== Ppie – Peptidyl-prolyl cis-trans isomerase E, Rattus norvegicus ==

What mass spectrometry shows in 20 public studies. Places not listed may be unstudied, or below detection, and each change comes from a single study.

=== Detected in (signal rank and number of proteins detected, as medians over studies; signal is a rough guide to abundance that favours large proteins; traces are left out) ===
heart primordium	no. 1400 of 7200 (1 study)
primitive heart tube	no. 1600 of 7100 (1 study)
thymus	no. 1500 of 3800 (1 study)
INS-1 cells	no. 1800 of 5000 (1 study)
NR8383 cells	no. 2100 of 6000 (1 study)
lung	no. 2600 of 7600 (2 studies, 2300 to 2900)
astrocytes	no. 1900 of 3700 (1 study)
bone marrow mesenchymal stromal cells	no. 3000 of 7300 (1 study)
testis	no. 2600 of 5600 (1 study)
kidney tubules	no. 2800 of 5900 (1 study)
glomerulus	no. 3200 of 6200 (1 study)
skeletal muscle	no. 2400 of 3400 (1 study)
cardiomyocytes	no. 2900 of 4700 (2 studies, 2500 to 3300)
atrial cardiomyocytes	no. 2800 of 4400 (1 study)
neurointermediate lobe of pituitary	no. 3900 of 7400 (2 studies, 3400 to 4400)
heart	no. 3700 of 6500 (2 studies, 3400 to 4000)
kidney	no. 4300 of 7300 (3 studies, 2700 to 4500)
INS-1E cells	no. 5100 of 10000 (1 study)
cultured neuronal cells	no. 4100 of 6300 (1 study)

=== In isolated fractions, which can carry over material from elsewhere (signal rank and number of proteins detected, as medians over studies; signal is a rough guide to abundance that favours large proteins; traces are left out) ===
INS-1E cells, nucleus	no. 2700 of 9300 (1 study)

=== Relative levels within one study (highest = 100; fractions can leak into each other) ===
fractions of INS-1E cells: nucleus 100, cytoplasm 64, membranes 55, whole 28

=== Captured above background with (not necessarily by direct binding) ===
UV crosslinked vs non-crosslinked, phenylephrine-treated cells [RNA-interactome-capture pull-downs from cultured neonatal rat cardiomyocytes]: 4.6-fold (n=2)

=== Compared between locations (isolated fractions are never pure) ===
cytoplasm vs total lysate [Rattus norvegicus INS-1E cells]: 1.5-fold higher (n=3)
nucleus vs total lysate [Rattus norvegicus INS-1E cells]: 3-fold higher (n=3)